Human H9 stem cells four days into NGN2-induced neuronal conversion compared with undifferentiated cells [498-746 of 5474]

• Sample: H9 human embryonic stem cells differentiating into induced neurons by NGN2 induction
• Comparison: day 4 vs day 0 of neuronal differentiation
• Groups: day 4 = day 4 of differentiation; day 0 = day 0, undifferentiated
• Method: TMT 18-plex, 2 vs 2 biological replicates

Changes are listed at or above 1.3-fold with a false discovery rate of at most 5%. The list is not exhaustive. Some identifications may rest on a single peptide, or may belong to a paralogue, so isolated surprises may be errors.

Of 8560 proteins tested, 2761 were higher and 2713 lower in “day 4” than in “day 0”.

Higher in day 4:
• GAMT – Guanidinoacetate N-methyltransferase [Q14353] | 5x, 2/2 agree
• SLC44A2 – Choline transporter-like protein 2 [Q8IWA5] | 4.9x, 2/2 agree
• ARSD – Arylsulfatase D [P51689] | 4.9x, 2/2 agree
• RAB8B – Ras-related protein Rab-8B [Q92930] | 4.9x, 2/2 agree
• NEXN – Nexilin [Q0ZGT2] | 4.9x, 2/2 agree
• ACSF2 – Medium-chain acyl-CoA ligase ACSF2, mitochondrial [Q96CM8] | 4.9x, 2/2 agree
• KCNIP4 – Kv channel-interacting protein 4 [Q6PIL6] | 4.9x, 2/2 agree
• MYCBP – c-Myc-binding protein [Q99417] | 4.9x, 2/2 agree
• CRAT – Carnitine O-acetyltransferase [P43155] | 4.9x, 2/2 agree
• GGACT – Gamma-glutamylaminecyclotransferase [Q9BVM4] | 4.9x, 2/2 agree
• BTBD17 – BTB/POZ domain-containing protein 17 [A6NE02] | 4.8x, 2/2 agree
• ITGA7 – Integrin alpha-7 [Q13683] | 4.8x, 2/2 agree
• CCDC88B – Coiled-coil domain-containing protein 88B [A6NC98] | 4.8x, 2/2 agree
• PTGR3 – Prostaglandin reductase 3 [Q8N4Q0] | 4.8x, 2/2 agree
• NCAM1 – Neural cell adhesion molecule 1 [P13591] | 4.8x, 2/2 agree
• NIN – Ninein [Q8N4C6] | 4.8x, 2/2 agree
• PTGFRN – Prostaglandin F2 receptor negative regulator [Q9P2B2] | 4.8x, 2/2 agree
• KLHL29 – Kelch-like protein 29 [Q96CT2] | 4.8x, 2/2 agree
• SCML1 – Sex comb on midleg-like protein 1 [Q9UN30] | 4.8x, 2/2 agree
• PBLD – Phenazine biosynthesis-like domain-containing protein [P30039] | 4.8x, 2/2 agree
• WDTC1 – WD and tetratricopeptide repeats protein 1 [Q8N5D0] | 4.8x, 2/2 agree
• BCL2 – Apoptosis regulator Bcl-2 [P10415] | 4.8x, 2/2 agree
• NIPSNAP3B – Protein NipSnap homolog 3B [Q9BS92] | 4.8x, 2/2 agree
• CHCHD6 – MICOS complex subunit MIC25 [Q9BRQ6] | 4.7x, 2/2 agree
• NUDT18 – 8-oxo-dGDP phosphatase NUDT18 [Q6ZVK8] | 4.7x, 2/2 agree
• ZNF800 – Zinc finger protein 800 [Q2TB10] | 4.7x, 2/2 agree
• SLC44A5 – Choline transporter-like protein 5 [Q8NCS7] | 4.7x, 2/2 agree
• MFAP4 – Microfibril-associated glycoprotein 4 [P55083] | 4.7x, 2/2 agree
• TSPAN15 – Tetraspanin-15 [O95858] | 4.7x, 2/2 agree
• DOCK6 – Dedicator of cytokinesis protein 6 [Q96HP0] | 4.7x, 2/2 agree
• H6PD – GDH/6PGL endoplasmic bifunctional protein [O95479] | 4.7x, 2/2 agree
• PCDHGB6 – Protocadherin gamma-B6 [Q9Y5F9] | 4.7x, 2/2 agree
• ITGA9 – Integrin alpha-9 [Q13797] | 4.6x, 2/2 agree
• DNM3 – Dynamin-3 [Q9UQ16] | 4.6x, 2/2 agree
• HES6 – Transcription cofactor HES-6 [Q96HZ4] | 4.6x, 2/2 agree
• TOM1L2 – TOM1-like protein 2 [Q6ZVM7] | 4.6x, 2/2 agree
• SULT1C2 – Sulfotransferase 1C2 [O00338] | 4.6x, 2/2 agree
• THBS3 – Thrombospondin-3 [P49746] | 4.6x, 2/2 agree
• HSPA12A – Heat shock 70 kDa protein 12A [O43301] | 4.6x, 2/2 agree
• FKBP9 – Peptidyl-prolyl cis-trans isomerase FKBP9 [O95302] | 4.6x, 2/2 agree
• NAP1L5 – Nucleosome assembly protein 1-like 5 [Q96NT1] | 4.6x, 2/2 agree
• USP40 – Ubiquitin carboxyl-terminal hydrolase 40 [Q9NVE5] | 4.6x, 2/2 agree
• ELAVL2 – ELAV-like protein 2 [Q12926] | 4.6x, 2/2 agree
• ARHGAP28 – Rho GTPase-activating protein 28 [Q9P2N2] | 4.6x, 2/2 agree
• P4HA2 – Prolyl 4-hydroxylase subunit alpha-2 [O15460] | 4.5x, 2/2 agree
• MT-ND1 – NADH-ubiquinone oxidoreductase chain 1 [P03886] | 4.5x, 2/2 agree
• TMEM38B – Trimeric intracellular cation channel type B [Q9NVV0] | 4.5x, 2/2 agree
• ATP1A3 – Sodium/potassium-transporting ATPase subunit alpha-3 [P13637] | 4.5x, 2/2 agree
• ZNF516 – Zinc finger protein 516 [Q92618] | 4.5x, 2/2 agree
• KCNN3 – Small conductance calcium-activated potassium channel protein 3 [Q9UGI6] | 4.5x, 2/2 agree
• PPP2R5B – Serine/threonine-protein phosphatase 2A 56 kDa regulatory subunit beta isoform [Q15173] | 4.5x, 2/2 agree
• FAM89A – Protein FAM89A [Q96GI7] | 4.5x, 2/2 agree
• SLC16A7 – Monocarboxylate transporter 2 [O60669] | 4.5x, 2/2 agree
• SRL – Sarcalumenin [Q86TD4] | 4.5x, 2/2 agree
• DISP2 – Protein dispatched homolog 2 [A7MBM2] | 4.5x, 2/2 agree
• ARSB – Arylsulfatase B [P15848] | 4.5x, 2/2 agree
• FMO4 – Dimethylaniline monooxygenase [N-oxide-forming] 4 [P31512] | 4.5x, 2/2 agree
• ARL2BP – ADP-ribosylation factor-like protein 2-binding protein [Q9Y2Y0] | 4.4x, 2/2 agree
• FAM200B – Protein FAM200B [P0CF97] | 4.4x, 2/2 agree
• MPP3 – MAGUK p55 subfamily member 3 [Q13368] | 4.4x, 2/2 agree
• EPB41L5 – Band 4.1-like protein 5 [Q9HCM4] | 4.4x, 2/2 agree
• PAX5 – Paired box protein Pax-5 [Q02548] | 4.4x, 2/2 agree
• SUN2 – SUN domain-containing protein 2 [Q9UH99] | 4.4x, 2/2 agree
• CRPPA – D-ribitol-5-phosphate cytidylyltransferase [A4D126] | 4.4x, 2/2 agree
• E2F1 – Transcription factor E2F1 [Q01094] | 4.4x, 2/2 agree
• NAALAD2 – N-acetylated-alpha-linked acidic dipeptidase 2 [Q9Y3Q0] | 4.4x, 2/2 agree
• MYOF – Myoferlin [Q9NZM1] | 4.4x, 2/2 agree
• EEF1AKMT1 – EEF1A lysine methyltransferase 1 [Q8WVE0] | 4.4x, 2/2 agree
• DENND2A – DENN domain-containing protein 2A [Q9ULE3] | 4.3x, 2/2 agree
• SLC25A36 – Solute carrier family 25 member 36 [Q96CQ1] | 4.3x, 2/2 agree
• LRCH2 – Leucine-rich repeat and calponin homology domain-containing protein 2 [Q5VUJ6] | 4.3x, 2/2 agree
• FZD1 – Frizzled-1 [Q9UP38] | 4.3x, 2/2 agree
• ENO3 – Beta-enolase [P13929] | 4.3x, 2/2 agree
• RBL2 – Retinoblastoma-like protein 2 [Q08999] | 4.3x, 2/2 agree
• PC – Pyruvate carboxylase, mitochondrial [P11498] | 4.3x, 2/2 agree
• OBSCN – Obscurin [Q5VST9] | 4.3x, 2/2 agree
• MCOLN3 – Mucolipin-3 [Q8TDD5] | 4.3x, 2/2 agree
• FDXR – NADPH:adrenodoxin oxidoreductase, mitochondrial [P22570] | 4.3x, 2/2 agree
• GNS – N-acetylglucosamine-6-sulfatase [P15586] | 4.3x, 2/2 agree
• CBR4 – 3-oxoacyl-[acyl-carrier-protein] reductase [Q8N4T8] | 4.2x, 2/2 agree
• CES3 – Carboxylesterase 3 [Q6UWW8] | 4.2x, 2/2 agree
• DAPK2 – Death-associated protein kinase 2 [Q9UIK4] | 4.2x, 2/2 agree
• TANC2 – Protein TANC2 [Q9HCD6] | 4.2x, 2/2 agree
• ZBTB41 – Zinc finger and BTB domain-containing protein 41 [Q5SVQ8] | 4.2x, 2/2 agree
• TXNIP – Thioredoxin-interacting protein [Q9H3M7] | 4.2x, 2/2 agree
• LZTS1 – Leucine zipper putative tumor suppressor 1 [Q9Y250] | 4.2x, 2/2 agree
• PRAF2 – PRA1 family protein 2 [O60831] | 4.2x, 2/2 agree
• VPS9D1 – VPS9 domain-containing protein 1 [Q9Y2B5] | 4.2x, 2/2 agree
• PHYHIP – Phytanoyl-CoA hydroxylase-interacting protein [Q92561] | 4.2x, 2/2 agree
• RAPGEF5 – Rap guanine nucleotide exchange factor 5 [Q92565] | 4.2x, 2/2 agree
• XPA – DNA repair protein complementing XP-A cells [P23025] | 4.2x, 2/2 agree
• AKT1 – RAC-alpha serine/threonine-protein kinase [P31749] | 4.2x, 2/2 agree
• EPHB3 – Ephrin type-B receptor 3 [P54753] | 4.2x, 2/2 agree
• VASH1 – Tubulinyl-Tyr carboxypeptidase 1 [Q7L8A9] | 4.2x, 2/2 agree
• ALDH5A1 – Succinate-semialdehyde dehydrogenase, mitochondrial [P51649] | 4.2x, 2/2 agree
• BRSK1 – Serine/threonine-protein kinase BRSK1 [Q8TDC3] | 4.1x, 2/2 agree
• SELENOM – Selenoprotein M [Q8WWX9] | 4.1x, 2/2 agree
• PON2 – Serum paraoxonase/arylesterase 2 [Q15165] | 4.1x, 2/2 agree
• MPP7 – MAGUK p55 subfamily member 7 [Q5T2T1] | 4.1x, 2/2 agree
• ECM1 – Extracellular matrix protein 1 [Q16610] | 4.1x, 2/2 agree
• ANKRD54 – Ankyrin repeat domain-containing protein 54 [Q6NXT1] | 4.1x, 2/2 agree
• LMBRD2 – G-protein coupled receptor-associated protein LMBRD2 [Q68DH5] | 4.1x, 2/2 agree
• GSTA4 – Glutathione S-transferase A4 [O15217] | 4.1x, 2/2 agree
• EPM2A – Laforin [O95278] | 4.1x, 2/2 agree
• MPRIP – Myosin phosphatase Rho-interacting protein [Q6WCQ1] | 4.1x, 2/2 agree
• FOXP4 – Forkhead box protein P4 [Q8IVH2] | 4.1x, 2/2 agree
• SCMH1 – Polycomb protein SCMH1 [Q96GD3] | 4x, 2/2 agree
• SNX30 – Sorting nexin-30 [Q5VWJ9] | 4x, 2/2 agree
• ADGRL3 – Adhesion G protein-coupled receptor L3 [Q9HAR2] | 4x, 2/2 agree
• LYRM9 – LYR motif-containing protein 9 [A8MSI8] | 4x, 2/2 agree
• FBXL20 – F-box/LRR-repeat protein 20 [Q96IG2] | 4x, 2/2 agree
• AMOT – Angiomotin [Q4VCS5] | 4x, 2/2 agree
• DPYSL5 – Dihydropyrimidinase-related protein 5 [Q9BPU6] | 4x, 2/2 agree
• TRIM9 – E3 ubiquitin-protein ligase TRIM9 [Q9C026] | 4x, 2/2 agree
• H1-10 – Histone H1.10 [Q92522] | 4x, 2/2 agree
• PARP6 – Protein mono-ADP-ribosyltransferase PARP6 [Q2NL67] | 4x, 2/2 agree
• PNPLA8 – Calcium-independent phospholipase A2-gamma [Q9NP80] | 4x, 2/2 agree
• JAKMIP2 – Janus kinase and microtubule-interacting protein 2 [Q96AA8] | 4x, 2/2 agree
• OCC1 – Overexpressed in colon carcinoma 1 protein [Q8TAD7] | 3.9x, 2/2 agree
• RAB36 – Ras-related protein Rab-36 [O95755] | 3.9x, 2/2 agree
• CTSB – Cathepsin B [P07858] | 3.9x, 2/2 agree
• PCTP – Phosphatidylcholine transfer protein [Q9UKL6] | 3.9x, 2/2 agree
• LRRC24 – Leucine-rich repeat-containing protein 24 [Q50LG9] | 3.9x, 2/2 agree
• CA3 – Carbonic anhydrase 3 [P07451] | 3.9x, 2/2 agree

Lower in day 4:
• CCNB1 – G2/mitotic-specific cyclin-B1 [P14635] | 4.6x, 2/2 agree
• RPL32 – Large ribosomal subunit protein eL32 [P62910] | 4.6x, 2/2 agree
• NAGS – N-acetylglutamate synthase, mitochondrial [Q8N159] | 4.6x, 2/2 agree
• TTK – Dual specificity protein kinase TTK [P33981] | 4.5x, 2/2 agree
• UPP1 – Uridine phosphorylase 1 [Q16831] | 4.5x, 2/2 agree
• ATP5PF – ATP synthase peripheral stalk subunit F6, mitochondrial [P18859] | 4.5x, 2/2 agree
• AK4 – Adenylate kinase 4, mitochondrial [P27144] | 4.5x, 2/2 agree
• RBM19 – Probable RNA-binding protein 19 [Q9Y4C8] | 4.5x, 2/2 agree
• PPRC1 – Peroxisome proliferator-activated receptor gamma coactivator-related protein 1 [Q5VV67] | 4.5x, 2/2 agree
• THBS1 – Thrombospondin-1 [P07996] | 4.5x, 2/2 agree
• RGL3 – Ral guanine nucleotide dissociation stimulator-like 3 [Q3MIN7] | 4.5x, 2/2 agree
• TMEM59L – Transmembrane protein 59-like [Q9UK28] | 4.5x, 2/2 agree
• ALCAM – CD166 antigen [Q13740] | 4.5x, 2/2 agree
• ARFIP1 – Arfaptin-1 [P53367] | 4.4x, 2/2 agree
• COL14A1 – Collagen alpha-1(XIV) chain [Q05707] | 4.4x, 2/2 agree
• DNAJB6 – DnaJ homolog subfamily B member 6 [O75190] | 4.4x, 2/2 agree
• KNOP1 – Lysine-rich nucleolar protein 1 [Q1ED39] | 4.4x, 2/2 agree
• CDC123 – Translation initiation factor eIF2 assembly protein [O75794] | 4.4x, 2/2 agree
• GABRA3 – Gamma-aminobutyric acid receptor subunit alpha-3 [P34903] | 4.3x, 2/2 agree
• PARVB – Beta-parvin [Q9HBI1] | 4.3x, 2/2 agree
• PSRC1 – Proline/serine-rich coiled-coil protein 1 [Q6PGN9] | 4.3x, 2/2 agree
• SLC7A1 – High affinity cationic amino acid transporter 1 [P30825] | 4.3x, 2/2 agree
• LCP1 – Plastin-2 [P13796] | 4.3x, 2/2 agree
• SYDE1 – Rho GTPase-activating protein SYDE1 [Q6ZW31] | 4.3x, 2/2 agree
• FLT1 – Vascular endothelial growth factor receptor 1 [P17948] | 4.3x, 2/2 agree
• BUB1 – Mitotic checkpoint serine/threonine-protein kinase BUB1 [O43683] | 4.3x, 2/2 agree
• NOS1AP – Carboxyl-terminal PDZ ligand of neuronal nitric oxide synthase protein [O75052] | 4.3x, 2/2 agree
• PLPPR3 – Phospholipid phosphatase-related protein type 3 [Q6T4P5] | 4.2x, 2/2 agree
• LRRC8E – Volume-regulated anion channel subunit LRRC8E [Q6NSJ5] | 4.2x, 2/2 agree
• INCENP – Inner centromere protein [Q9NQS7] | 4.2x, 2/2 agree
• ALPL – Alkaline phosphatase, tissue-nonspecific isozyme [P05186] | 4.2x, 2/2 agree
• ZBTB3 – Zinc finger and BTB domain-containing protein 3 [Q9H5J0] | 4.2x, 2/2 agree
• UBE2C – Ubiquitin-conjugating enzyme E2 C [O00762] | 4.2x, 2/2 agree
• SLC38A4 – Sodium-coupled neutral amino acid transporter 4 [Q969I6] | 4.2x, 2/2 agree
• ECT2 – Protein ECT2 [Q9H8V3] | 4.2x, 2/2 agree
• IMPA2 – Inositol monophosphatase 2 [O14732] | 4.2x, 2/2 agree
• JADE1 – Protein Jade-1 [Q6IE81] | 4.2x, 2/2 agree
• ANK1 – Ankyrin-1 [P16157] | 4.2x, 2/2 agree
• PITPNC1 – Cytoplasmic phosphatidylinositol transfer protein 1 [Q9UKF7] | 4.2x, 2/2 agree
• ALKBH1 – Nucleic acid dioxygenase ALKBH1 [Q13686] | 4.2x, 2/2 agree
• MDN1 – Midasin [Q9NU22] | 4.2x, 2/2 agree
• HEATR1 – HEAT repeat-containing protein 1 [Q9H583] | 4.2x, 2/2 agree
• RHPN2 – Rhophilin-2 [Q8IUC4] | 4.1x, 2/2 agree
• SLC27A2 – Long-chain fatty acid transport protein 2 [O14975] | 4.1x, 2/2 agree
• PLCB3 – 1-phosphatidylinositol 4,5-bisphosphate phosphodiesterase beta-3 [Q01970] | 4.1x, 2/2 agree
• PDP2 – [Pyruvate dehydrogenase [acetyl-transferring]]-phosphatase 2, mitochondrial [Q9P2J9] | 4.1x, 2/2 agree
• FADS2 – Acyl-CoA 6-desaturase [O95864] | 4.1x, 2/2 agree
• RAP1GAP2 – Rap1 GTPase-activating protein 2 [Q684P5] | 4.1x, 2/2 agree
• ZNRD2 – Protein ZNRD2 [O60232] | 4.1x, 2/2 agree
• FHOD1 – FH1/FH2 domain-containing protein 1 [Q9Y613] | 4.1x, 2/2 agree
• ERBB2 – Receptor tyrosine-protein kinase erbB-2 [P04626] | 4.1x, 2/2 agree
• ZNF217 – Zinc finger protein 217 [O75362] | 4.1x, 2/2 agree
• PTPN13 – Tyrosine-protein phosphatase non-receptor type 13 [Q12923] | 4.1x, 2/2 agree
• GULP1 – PTB domain-containing engulfment adapter protein 1 [Q9UBP9] | 4.1x, 2/2 agree
• HDAC7 – Histone deacetylase 7 [Q8WUI4] | 4.1x, 2/2 agree
• KIF23 – Kinesin-like protein KIF23 [Q02241] | 4x, 2/2 agree
• RAB20 – Ras-related protein Rab-20 [Q9NX57] | 4x, 2/2 agree
• PROM1 – Prominin-1 [O43490] | 4x, 2/2 agree
• FN1 – Fibronectin [P02751] | 4x, 2/2 agree
• SLC3A2 – Amino acid transporter heavy chain SLC3A2 [P08195] | 4x, 2/2 agree
• SQLE – Squalene monooxygenase [Q14534] | 4x, 2/2 agree
• SALL1 – Sal-like protein 1 [Q9NSC2] | 4x, 2/2 agree
• NHERF2 – Na(+)/H(+) exchange regulatory cofactor NHE-RF2 [Q15599] | 4x, 2/2 agree
• PROCR – Endothelial protein C receptor [Q9UNN8] | 4x, 2/2 agree
• SALL4 – Sal-like protein 4 [Q9UJQ4] | 4x, 2/2 agree
• GPC4 – Glypican-4 [O75487] | 3.9x, 2/2 agree
• MAGEA4 – Melanoma-associated antigen 4 [P43358] | 3.9x, 2/2 agree
• KCMF1 – E3 ubiquitin-protein ligase KCMF1 [Q9P0J7] | 3.9x, 2/2 agree
• PLEKHG4B – Pleckstrin homology domain-containing family G member 4B [Q96PX9] | 3.9x, 2/2 agree
• ABCF1 – ATP-binding cassette sub-family F member 1 [Q8NE71] | 3.9x, 2/2 agree
• STK26 – Serine/threonine-protein kinase 26 [Q9P289] | 3.9x, 2/2 agree
• UCHL1 – Ubiquitin carboxyl-terminal hydrolase isozyme L1 [P09936] | 3.9x, 2/2 agree
• CD200 – OX-2 membrane glycoprotein [P41217] | 3.9x, 2/2 agree
• RIGI – Antiviral innate immune response receptor RIG-I [O95786] | 3.9x, 2/2 agree
• NAT10 – RNA cytidine acetyltransferase [Q9H0A0] | 3.9x, 2/2 agree
• MACIR – Macrophage immunometabolism regulator [Q96GV9] | 3.9x, 2/2 agree
• FAM111A – Serine protease FAM111A [Q96PZ2] | 3.8x, 2/2 agree
• SLC6A8 – Sodium- and chloride-dependent creatine transporter 1 [P48029] | 3.8x, 2/2 agree
• CEP170B – Centrosomal protein of 170 kDa protein B [Q9Y4F5] | 3.8x, 2/2 agree
• CRABP1 – Cellular retinoic acid-binding protein 1 [P29762] | 3.8x, 2/2 agree
• ARAP1 – Arf-GAP with Rho-GAP domain, ANK repeat and PH domain-containing protein 1 [Q96P48] | 3.8x, 2/2 agree
• IVNS1ABP – Influenza virus NS1A-binding protein [Q9Y6Y0] | 3.8x, 2/2 agree
• CDC20 – Cell division cycle protein 20 homolog [Q12834] | 3.8x, 2/2 agree
• APP – Amyloid-beta precursor protein [P05067] | 3.8x, 2/2 agree
• FDFT1 – Squalene synthase [P37268] | 3.8x, 2/2 agree
• AIFM2 – Ferroptosis suppressor protein 1 [Q9BRQ8] | 3.8x, 2/2 agree
• ANXA3 – Annexin A3 [P12429] | 3.8x, 2/2 agree
• IGSF21 – Immunoglobulin superfamily member 21 [Q96ID5] | 3.8x, 2/2 agree
• GALNT17 – Polypeptide N-acetylgalactosaminyltransferase 17 [Q6IS24] | 3.8x, 2/2 agree
• CDC42BPG – Serine/threonine-protein kinase MRCK gamma [Q6DT37] | 3.8x, 2/2 agree
• DPYSL3 – Dihydropyrimidinase-related protein 3 [Q14195] | 3.8x, 2/2 agree
• LLGL2 – LLGL scribble cell polarity complex component 2 [Q6P1M3] | 3.8x, 2/2 agree
• NLN – Neurolysin, mitochondrial [Q9BYT8] | 3.8x, 2/2 agree
• GPRC5B – G-protein coupled receptor family C group 5 member B [Q9NZH0] | 3.8x, 2/2 agree
• ACACA – Acetyl-CoA carboxylase 1 [Q13085] | 3.8x, 2/2 agree
• BCAR3 – Breast cancer anti-estrogen resistance protein 3 [O75815] | 3.7x, 2/2 agree
• C1orf226 – Uncharacterized protein C1orf226 [A1L170] | 3.7x, 2/2 agree
• CRYBG1 – Beta/gamma crystallin domain-containing protein 1 [Q9Y4K1] | 3.7x, 2/2 agree
• BUB1B – Mitotic checkpoint serine/threonine-protein kinase BUB1 beta [O60566] | 3.7x, 2/2 agree
• LASP1 – LIM and SH3 domain protein 1 [Q14847] | 3.7x, 2/2 agree
• MAP3K6 – Mitogen-activated protein kinase kinase kinase 6 [O95382] | 3.7x, 2/2 agree
• CYTH2 – Cytohesin-2 [Q99418] | 3.7x, 2/2 agree
• FKBP11 – Peptidyl-prolyl cis-trans isomerase FKBP11 [Q9NYL4] | 3.7x, 2/2 agree
• NOP2 – 28S rRNA (cytosine(4447)-C(5))-methyltransferase [P46087] | 3.7x, 2/2 agree
• ZNF706 – Zinc finger protein 706 [Q9Y5V0] | 3.7x, 2/2 agree
• LAMC3 – Laminin subunit gamma-3 [Q9Y6N6] | 3.7x, 2/2 agree
• ARHGAP4 – Rho GTPase-activating protein 4 [P98171] | 3.7x, 2/2 agree
• NUP153 – Nuclear pore complex protein Nup153 [P49790] | 3.7x, 2/2 agree
• DEPDC1B – DEP domain-containing protein 1B [Q8WUY9] | 3.7x, 2/2 agree
• APLP2 – Amyloid beta precursor like protein 2 [Q06481] | 3.7x, 2/2 agree
• ERCC6L – DNA excision repair protein ERCC-6-like [Q2NKX8] | 3.7x, 2/2 agree
• TFRC – Transferrin receptor protein 1 [P02786] | 3.6x, 2/2 agree
• GOLM1 – Golgi membrane protein 1 [Q8NBJ4] | 3.6x, 2/2 agree
• HSPB1 – Heat shock protein beta-1 [P04792] | 3.6x, 2/2 agree
• GOLPH3L – Golgi phosphoprotein 3-like [Q9H4A5] | 3.6x, 2/2 agree
• MGST1 – Microsomal glutathione S-transferase 1 [P10620] | 3.6x, 2/2 agree
• RAD54L – DNA repair and recombination protein RAD54-like [Q92698] | 3.6x, 2/2 agree
• CBS – Cystathionine beta-synthase [P35520] | 3.6x, 2/2 agree
• PRKAR1B – cAMP-dependent protein kinase type I-beta regulatory subunit [P31321] | 3.6x, 2/2 agree
• PM20D2 – Xaa-Arg dipeptidase [Q8IYS1] | 3.6x, 2/2 agree
• CPT1A – Carnitine O-palmitoyltransferase 1, liver isoform [P50416] | 3.6x, 2/2 agree
• DDX21 – Nucleolar RNA helicase 2 [Q9NR30] | 3.5x, 2/2 agree
• UBE2I – SUMO-conjugating enzyme UBC9 [P63279] | 3.5x, 2/2 agree
• NOP10 – H/ACA ribonucleoprotein complex subunit 3 [Q9NPE3] | 3.5x, 2/2 agree
• NOL10 – Nucleolar protein 10 [Q9BSC4] | 3.5x, 2/2 agree